**PTBP1, Polypyrimidine tract-binding protein 1 in Felis catus**

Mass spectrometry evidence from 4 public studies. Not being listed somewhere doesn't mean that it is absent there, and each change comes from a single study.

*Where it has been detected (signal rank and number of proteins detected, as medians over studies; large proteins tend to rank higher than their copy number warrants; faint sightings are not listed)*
blood serum	no. 520 of 1600 (1 study)
renal medulla	no. 660 of 2400 (1 study)
renal cortex	no. 750 of 2600 (1 study)
oocytes	no. 910 of 3200 (1 study)
connective tissue	no. 840 of 1800 (1 study)